# NP_001026361.1, 26S proteasome regulatory subunit 6A in Gallus gallus

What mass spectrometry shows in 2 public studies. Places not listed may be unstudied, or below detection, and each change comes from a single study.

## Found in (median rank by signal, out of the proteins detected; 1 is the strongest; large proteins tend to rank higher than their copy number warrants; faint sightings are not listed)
DF-1 cells	#340 of 2800 (1 study)
upper beak epithelium	#260 of 1500 (1 study)
DF-1 cells (Gallus gallus with Infectious bursal disease virus)	#490 of 2900 (1 study)
egg tooth	#360 of 1400 (1 study)